# Equus caballus AP2M1 (AP-2 complex subunit mu)

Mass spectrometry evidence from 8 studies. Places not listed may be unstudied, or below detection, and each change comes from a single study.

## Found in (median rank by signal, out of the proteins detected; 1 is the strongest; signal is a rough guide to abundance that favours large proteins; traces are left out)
- endometrium  rank 440 of 2000 (1 study)
- synovial fluid  rank 430 of 670 (1 study)
- dental pulp  rank 520 of 880 (1 study)
- deep digital flexor tendon  rank 1300 of 3900 (1 study)
- articular cartilage  rank 1200 of 3000 (1 study)
- right atrium  rank 1600 of 4800 (1 study)
- right ventricle  rank 1600 of 4600 (1 study)
- myofibroblasts  rank 1300 of 3200 (1 study)
- left ventricle  rank 1600 of 4500 (1 study)
- superficial digital flexor tendon  rank 1600 of 4600 (1 study)
- common digital extensor tendon  rank 1500 of 3800 (1 study)
- left atrium  rank 1500 of 3500 (2 studies, 1400 to 1700)